== Bos taurus RUFY3 RUN and FYVE domain containing 3 ==

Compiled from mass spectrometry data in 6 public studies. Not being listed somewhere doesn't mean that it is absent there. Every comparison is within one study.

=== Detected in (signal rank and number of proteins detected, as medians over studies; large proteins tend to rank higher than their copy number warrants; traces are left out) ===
- arcuate nucleus; #330 of 4300 (1 study)
- cerebral cortex; #500 of 1200 (1 study)
- vitreous humor; #580 of 1200 (1 study)
- anterior pituitary; #2000 of 3800 (1 study)
- granulosa cells; #2200 of 4100 (1 study)
- kidney; #3400 of 5200 (1 study)

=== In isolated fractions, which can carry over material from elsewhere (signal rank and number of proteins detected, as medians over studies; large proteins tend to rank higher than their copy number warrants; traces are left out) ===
- vitreous humor, extracellular vesicles; #190 of 970 (1 study)